== AC3.5 (Aminopeptidase-like protein AC3.5), Caenorhabditis elegans ==

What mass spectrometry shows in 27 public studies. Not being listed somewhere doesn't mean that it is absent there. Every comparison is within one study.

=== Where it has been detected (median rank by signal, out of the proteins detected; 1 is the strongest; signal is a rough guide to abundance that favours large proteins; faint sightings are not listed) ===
- young adult: #490 of 3000 (4 studies, 220 to 660)
- whole animal: #710 of 4700 (4 studies, 420 to 1100)
- L4 larva: #680 of 3800 (2 studies, 420 to 940)
- larva: #650 of 3300 (1 study)
- dauer larva: #640 of 3100 (1 study)
- whole organism: #790 of 4100 (6 studies, 420 to 1100)
- whole body: #1000 of 5100 (7 studies, 280 to 1100)
- gravid adult: #900 of 3400 (1 study)
- adult worm: #1400 of 2100 (1 study)

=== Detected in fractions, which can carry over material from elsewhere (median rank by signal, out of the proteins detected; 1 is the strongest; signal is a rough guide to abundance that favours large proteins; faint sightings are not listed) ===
- whole animal, polysomes: #240 of 2900 (1 study)
- L4 larva, mitochondria: #940 of 5900 (1 study)

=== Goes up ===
- adult day 10 vs adult day 1 [single whole adult Caenorhabditis elegans worms]: 1.8x (n=10)
- adult day 5 vs adult day 1 [single whole adult Caenorhabditis elegans worms]: 2.2x (n=11)

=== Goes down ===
- day 6 vs day 0, wild type [insoluble protein aggregates from Caenorhabditis elegans]: 1.7x (n=3)

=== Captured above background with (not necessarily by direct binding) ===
- UFD-3 TurboID pull-down vs no TurboID control [streptavidin pull-downs from Caenorhabditis elegans worms]: 9.5x (n=3)
- Sip1 pull-down vs pre-immune serum control, at 37 °C [antiserum co-immunoprecipitations from lysate of mixed-stage Caenorhabditis elegans worms]: 2.9x (n=3)
- Hsp16.2 pull-down vs pre-immune serum control, at 37 °C [antiserum co-immunoprecipitations from lysate of mixed-stage Caenorhabditis elegans worms]: 3.7x (n=3)